GLP-1 versus buffer: phosphorylation sites in human pancreatic islets

Human pancreatic islets from one organ donor were incubated in buffer containing 10 mM glucose, with or without 100 nM GLP-1. GLP-1 binds its Gs-coupled receptor on beta cells, raising cAMP and activating protein kinase A and Epac signalling, which amplifies glucose-stimulated insulin secretion. Phosphopeptides were enriched and quantified label-free.

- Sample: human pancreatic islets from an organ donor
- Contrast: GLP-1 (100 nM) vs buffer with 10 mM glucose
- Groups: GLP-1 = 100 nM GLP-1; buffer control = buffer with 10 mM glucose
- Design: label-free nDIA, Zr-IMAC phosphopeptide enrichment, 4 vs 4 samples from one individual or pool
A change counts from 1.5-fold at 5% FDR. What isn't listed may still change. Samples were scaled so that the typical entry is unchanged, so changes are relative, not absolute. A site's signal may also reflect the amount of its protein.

Of 12636 phosphorylation sites compared, 61 were higher and 109 lower in “GLP-1” than in “buffer control”.

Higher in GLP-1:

| gene | site | accession | protein name | factor |
| --- | --- | --- | --- | --- |
| SIRT6 | T337 | Q8N6T7 | NAD-dependent protein deacylase sirtuin-6 | 29x |
| HTATSF1 | S721 | O43719 | 17S U2 SnRNP complex component HTATSF1 | 26x |
| NCOA2 | S493 | Q15596 | Nuclear receptor coactivator 2 | 24x |
| AKAP8 | S339 | O43823 | A-kinase anchor protein 8 | 15x |
| EPN3 | S449 | Q9H201 | Epsin-3 | 13x |
| RB1CC1 | S954 | Q8TDY2 | RB1-inducible coiled-coil protein 1 | 11x |
| SH3PXD2A | S797 | Q5TCZ1 | SH3 and PX domain-containing protein 2A | 10x |
| OCLN | S25 | Q16625 | Occludin | 8.7x |
| GSR | S178 | P00390 | Glutathione reductase, mitochondrial | 8.4x |
| VIRMA | S222 | Q69YN4 | Protein virilizer homolog | 8.3x |
| SUN2 | S38 | Q9UH99 | SUN domain-containing protein 2 | 7.8x |
| TNKS1BP1 | S368 | Q9C0C2 | 182 kDa tankyrase-1-binding protein | 7.4x |
| PRDM2 | S742 | Q13029 | PR domain zinc finger protein 2 | 6.7x |
| LRRFIP1 | S555 | Q32MZ4 | Leucine-rich repeat flightless-interacting protein 1 | 6.6x |
| MRPS18B | S38 | Q9Y676 | Small ribosomal subunit protein mS40 | 6.4x |
| YY1 | S118 | P25490 | Transcriptional repressor protein YY1 | 6.3x |
| TP53BP2 | Y664 | Q13625 | Apoptosis-stimulating of p53 protein 2 | 6.2x |
| MTDH | S308 | Q86UE4 | Protein LYRIC | 6.2x |
| TLN1 | S1201 | Q9Y490 | Talin-1 | 5.9x |
| PARD3B | S635 | Q8TEW8 | Partitioning defective 3 homolog B | 5x |
| CHAT | S473 | P28329 | Choline O-acetyltransferase | 4.9x |
| LRCH1 | S532 | Q9Y2L9 | Leucine-rich repeat and calponin homology domain-containing protein 1 | 4.8x |
| ATN1 | S677 | P54259 | Atrophin-1 | 4.7x |
| KMT2D | S654 | O14686 | Histone-lysine N-methyltransferase 2D | 4.7x |
| SRRM1 | S391 | Q8IYB3 | Serine/arginine repetitive matrix protein 1 | 4.4x |
| FN1 | S2475 | P02751 | Fibronectin | 4.4x |
| VWA5B2 | S1146 | Q8N398 | von Willebrand factor A domain-containing protein 5B2 | 4.3x |
| KMT2C | S89 | Q8NEZ4 | Histone-lysine N-methyltransferase 2C | 4.2x |
| TJP1 | S277 | Q07157 | Tight junction protein 1 | 4.2x |
| CEP57 | S55 | Q86XR8 | Centrosomal protein of 57 kDa | 3.6x |
| CAST | S499 | P20810 | Calpastatin | 3.5x |
| ZNF768 | S83 | Q9H5H4 | Zinc finger protein 768 | 3.2x |
| SCRIB | S1220 | Q14160 | Protein scribble homolog | 3.2x |
| SLC12A4 | T926 | Q9UP95 | Solute carrier family 12 member 4 | 3x |
| RBM4 | S20 | Q9BWF3 | RNA-binding protein 4 | 3x |
| ZNF385A | S153 | Q96PM9 | Zinc finger protein 385A | 2.9x |
| CAPZA2 | T63 | P47755 | F-actin-capping protein subunit alpha-2 | 2.7x |
| RFX3 | S664 | P48380 | Transcription factor RFX3 | 2.4x |
| CBR1 | S56 | P16152 | Carbonyl reductase [NADPH] 1 | 2.4x |
| RAPGEF3 | S864 | O95398 | Rap guanine nucleotide exchange factor 3 | 2.4x |
| ANKRD17 | S2059 | O75179 | Ankyrin repeat domain-containing protein 17 | 2.4x |
| PRUNE2 | S737 | Q8WUY3 | Protein prune homolog 2 | 2.3x |
| PARP4 | S1434 | Q9UKK3 | Protein mono-ADP-ribosyltransferase PARP4 | 2.3x |
| CFB | T677 | P00751 | Complement factor B | 2.3x |
| TMX1 | S270 | Q9H3N1 | Thioredoxin-related transmembrane protein 1 | 2.2x |
| CTTN | T401 | Q14247 | Src substrate cortactin | 2.2x |
| MPRIP | S220 and/or S224 | Q6WCQ1 | Myosin phosphatase Rho-interacting protein | 2.2x |
| CTNND1 | S346 | O60716 | Catenin delta-1 | 2.1x |
| SLC9A1 | S796 | P19634 | Sodium/hydrogen exchanger 1 | 2.1x |
| NOL8 | S1099 | Q76FK4 | Nucleolar protein 8 | 2x |
| THRAP3 | S253 | Q9Y2W1 | Thyroid hormone receptor-associated protein 3 | 1.9x |
| PPP1R3E | S33 | Q9H7J1 | Protein phosphatase 1 regulatory subunit 3E | 1.9x |
| SRRM1 | S694 | Q8IYB3 | Serine/arginine repetitive matrix protein 1 | 1.9x |
| ZC3HAV1 | S284 | Q7Z2W4 | Zinc finger CCCH-type antiviral protein 1 | 1.8x |
| CHGA | S142 | P10645 | Chromogranin-A | 1.8x |
| DNPEP | T213 | Q9ULA0 | Aspartyl aminopeptidase | 1.8x |
| DPM1 | S9 | O60762 | Dolichol-phosphate mannosyltransferase subunit 1 | 1.8x |
| SHROOM2 | S1297 | Q13796 | Protein Shroom2 | 1.7x |
| ZNF687 | S253 | Q8N1G0 | Zinc finger protein 687 | 1.7x |
| SLC38A1 | T54 | Q9H2H9 | Sodium-coupled neutral amino acid symporter 1 | 1.6x |
| JUND | S255 | P17535 | Transcription factor JunD | 1.6x |

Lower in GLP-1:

| gene name | residue | accession | description | factor |
| --- | --- | --- | --- | --- |
| MAP1B | S2271 | P46821 | Microtubule-associated protein 1B | 31x |
| MATR3 | S208 | P43243 | Matrin-3 | 19x |
| CSNK2B | S209 | P67870 | Casein kinase II subunit beta | 18x |
| CARMIL1 | S1254 | Q5VZK9 | F-actin-uncapping protein LRRC16A | 17x |
| MEIS1 | S196 | O00470 | Homeobox protein Meis1 | 14x |
| JPT1 | S115 | Q9UK76 | Jupiter microtubule associated homolog 1 | 13x |
| TRIP11 | S1891 | Q15643 | Thyroid receptor-interacting protein 11 | 13x |
| MYO6 | T405 | Q9UM54 | Unconventional myosin-VI | 13x |
| HDGF | S132 and/or S133 | P51858 | Hepatoma-derived growth factor | 12x |
| KRT8 | S74 | P05787 | Keratin, type II cytoskeletal 8 | 9.7x |
| NCL | S563 | P19338 | Nucleolin | 9.3x |
| AMPD2 | S114 | Q01433 | AMP deaminase 2 | 9.2x |
| DUOX2 | S965 | Q9NRD8 | Dual oxidase 2 | 8.5x |
| MAP4 | T28 | P27816 | Microtubule-associated protein 4 | 8.3x |
| TRAPPC12 | S276 | Q8WVT3 | Trafficking protein particle complex subunit 12 | 8x |
| SGPL1 | Y550 | O95470 | Sphingosine-1-phosphate lyase 1 | 7.4x |
| ARGLU1 | S77 | Q9NWB6 | Arginine and glutamate-rich protein 1 | 7x |
| CBL | S619 | P22681 | E3 ubiquitin-protein ligase CBL | 6.7x |
| SRRM2 | S1257 | Q9UQ35 | Serine/arginine repetitive matrix protein 2 | 6.7x |
| STX16 | T3 and/or T7 | O14662 | Syntaxin-16 | 6.3x |
| EIF2B4 | S191 | Q9UI10 | Translation initiation factor eIF2B subunit delta | 5.6x |
| MAP4 | T484 | P27816 | Microtubule-associated protein 4 | 5.4x |
| RHBDF2 | S177 | Q6PJF5 | Inactive rhomboid protein 2 | 5.3x |
| LAD1 | S394 | O00515 | Ladinin-1 | 5.3x |
| CAP1 | S308 | Q01518 | Adenylyl cyclase-associated protein 1 | 5.3x |
| CAP1 | S310 | Q01518 | Adenylyl cyclase-associated protein 1 | 5.2x |
| RPS6 | S235 | P62753 | Small ribosomal subunit protein eS6 | 5x |
| THRAP3 | S248 | Q9Y2W1 | Thyroid hormone receptor-associated protein 3 | 5x |
| FOXK1 | S468 | P85037 | Forkhead box protein K1 | 5x |
| CHD7 | S557 | Q9P2D1 | Chromodomain-helicase-DNA-binding protein 7 | 4.9x |
| JCAD | S885 | Q9P266 | Junctional cadherin 5-associated protein | 4.7x |
| KIDINS220 | S1633 | Q9ULH0 | Kinase D-interacting substrate of 220 kDa | 4.6x |
| NFIX | S361 | Q14938 | Nuclear factor 1 X-type | 4.5x |
| PHETA1 | S213 | Q8N4B1 | Sesquipedalian-1 | 4.5x |
| EIF4G1 | S1092 | Q04637 | Eukaryotic translation initiation factor 4 gamma 1 | 4.3x |
| RRAD | S39 | P55042 | GTP-binding protein RAD | 4.2x |
| EIF4ENIF1 | S587 | Q9NRA8 | Eukaryotic translation initiation factor 4E transporter | 4.1x |
| AKAP13 | S2563 | Q12802 | A-kinase anchor protein 13 | 3.8x |
| CRTC2 | S70 | Q53ET0 | CREB-regulated transcription coactivator 2 | 3.8x |
| YBX3 | S34 | P16989 | Y-box-binding protein 3 | 3.8x |
| ATF3 | T162 | P18847 | Cyclic AMP-dependent transcription factor ATF-3 | 3.7x |
| EDC4 | S879 | Q6P2E9 | Enhancer of mRNA-decapping protein 4 | 3.7x |
| CFDP1 | S250 | Q9UEE9 | Craniofacial development protein 1 | 3.6x |
| MDM1 | S631 | Q8TC05 | Nuclear protein MDM1 | 3.6x |
| TNKS1BP1 | S920 | Q9C0C2 | 182 kDa tankyrase-1-binding protein | 3.5x |
| PFKFB2 | S493 | O60825 | 6-phosphofructo-2-kinase/fructose-2,6-bisphosphatase 2 | 3.5x |
| GAPDH | T184 | P04406 | Glyceraldehyde-3-phosphate dehydrogenase | 3.3x |
| MACC1 | S74 | Q6ZN28 | Metastasis-associated in colon cancer protein 1 | 3.3x |
| PLEC | S4382 | Q15149 | Plectin | 3.3x |
| THRAP3 | S698 | Q9Y2W1 | Thyroid hormone receptor-associated protein 3 | 3.2x |
| CEP135 | S439 | Q66GS9 | Centrosomal protein of 135 kDa | 3.2x |
| STARD10 | S259 | Q9Y365 | START domain-containing protein 10 | 3.1x |
| ZYX | S143 | Q15942 | Zyxin | 3.1x |
| CD44 | S697 | P16070 | CD44 antigen | 3.1x |
| FCHO2 | S533 | Q0JRZ9 | F-BAR domain only protein 2 | 3.1x |
| DLG1 | S102 | Q12959 | Disks large homolog 1 | 3x |
| RBBP6 | S861 | Q7Z6E9 | E3 ubiquitin-protein ligase RBBP6 | 2.9x |
| TJP1 | S1617 | Q07157 | Tight junction protein 1 | 2.8x |
| SIPA1L1 | S1127 | O43166 | Signal-induced proliferation-associated 1-like protein 1 | 2.8x |
| MAP4 | S14 | P27816 | Microtubule-associated protein 4 | 2.8x |
| BAD | S118 | Q92934 | Bcl2-associated agonist of cell death | 2.8x |
| COASY | S178 | Q13057 | Bifunctional coenzyme A synthase | 2.7x |
| DBN1 | S601 | Q16643 | Drebrin | 2.7x |
| FAM53C | S122 | Q9NYF3 | Protein FAM53C | 2.7x |
| PHF11 | S17 | Q9UIL8 | PHD finger protein 11 | 2.6x |
| ANK3 | S4298 | Q12955 | Ankyrin-3 | 2.6x |
| CDH1 | S793 | P12830 | Cadherin-1 | 2.5x |
| SYNJ2 | S1251 | O15056 | Synaptojanin-2 | 2.5x |
| PRR12 | S1308 | Q9ULL5 | Proline-rich protein 12 | 2.5x |
| BCAR1 | S639 | P56945 | Breast cancer anti-estrogen resistance protein 1 | 2.4x |
| AKAP12 | S483 | Q02952 | A-kinase anchor protein 12 | 2.4x |
| SEMA4B | S830 | Q9NPR2 | Semaphorin-4B | 2.3x |
| SMG8 | S586 | Q8ND04 | Nonsense-mediated mRNA decay factor SMG8 | 2.3x |
| PSMF1 | S153 | Q92530 | Proteasome inhibitor PI31 subunit | 2.3x |
| PGM2L1 | S175 | Q6PCE3 | Glucose 1,6-bisphosphate synthase | 2.3x |
| DENND4A | S1035 | Q7Z401 | C-myc promoter-binding protein | 2.2x |
| LMO7 | S1026 | Q8WWI1 | LIM domain only protein 7 | 2.2x |
| C1orf198 | S289 | Q9H425 | Uncharacterized protein C1orf198 | 2.2x |
| SPRED2 | S206 | Q7Z698 | Sprouty-related, EVH1 domain-containing protein 2 | 2.2x |
| CLINT1 | S299 | Q14677 | Clathrin interactor 1 | 2.2x |
| ATP1A1 | S228 | P05023 | Sodium/potassium-transporting ATPase subunit alpha-1 | 2.2x |
| CDK11B | S234 | P21127 | Cyclin-dependent kinase 11B | 2.2x |
| MSN | S576 | P26038 | Moesin | 2.2x |
| PPP1R18 | S224 | Q6NYC8 | Phostensin | 2.1x |
| PAXX | S152 | Q9BUH6 | Protein PAXX | 2.1x |
| KIF1B | S1057 | O60333 | Kinesin-like protein KIF1B | 2.1x |
| PHLDB2 | S157 | Q86SQ0 | Pleckstrin homology-like domain family B member 2 | 2.1x |
| KIAA1217 | S1030 | Q5T5P2 | Sickle tail protein homolog | 2x |
| TP53BP1 | S552 | Q12888 | TP53-binding protein 1 | 2x |
| TNKS1BP1 | S1385 | Q9C0C2 | 182 kDa tankyrase-1-binding protein | 2x |
| ADAR | T601 | P55265 | Double-stranded RNA-specific adenosine deaminase | 2x |
| PCBD1 | S9 | P61457 | Pterin-4-alpha-carbinolamine dehydratase | 2x |
| DAG1 | T790 | Q14118 | Dystroglycan 1 | 1.9x |
| RBL2 | S639 | Q08999 | Retinoblastoma-like protein 2 | 1.9x |
| MTMR12 | S564 | Q9C0I1 | Myotubularin-related protein 12 | 1.9x |
| ARHGEF28 | S535 | Q8N1W1 | Rho guanine nucleotide exchange factor 28 | 1.8x |
| KHNYN | S10 | O15037 | Protein KHNYN | 1.8x |
| SUN2 | S54 | Q9UH99 | SUN domain-containing protein 2 | 1.8x |
| OSBPL11 | S189 | Q9BXB4 | Oxysterol-binding protein-related protein 11 | 1.8x |
| COBLL1 | T1056 | Q53SF7 | Cordon-bleu protein-like 1 | 1.8x |
| ITPR3 | S916 | Q14573 | Inositol 1,4,5-trisphosphate-gated calcium channel ITPR3 | 1.8x |
| TAF3 | S183 | Q5VWG9 | Transcription initiation factor TFIID subunit 3 | 1.8x |
| RALGAPB | T734 | Q86X10 | Ral GTPase-activating protein subunit beta | 1.8x |
| PTK2 | S910 | Q05397 | Focal adhesion kinase 1 | 1.7x |
| EGFR | S991 | P00533 | Epidermal growth factor receptor | 1.7x |
| SIPA1L1 | S1565 | O43166 | Signal-induced proliferation-associated 1-like protein 1 | 1.7x |
| EPN3 | S393 | Q9H201 | Epsin-3 | 1.7x |
| JCAD | S1304 | Q9P266 | Junctional cadherin 5-associated protein | 1.6x |
| TNKS1BP1 | S178 | Q9C0C2 | 182 kDa tankyrase-1-binding protein | 1.6x |

The largest increases are at SIRT6 T337, HTATSF1 S721 and NCOA2 S493. Among the strongest decreases are MAP1B S2271, MATR3 S208 and the casein kinase 2 subunit site CSNK2B S209. Because all islets came from one donor, the result reflects that person's islets, which are a mix of endocrine and non-endocrine cells.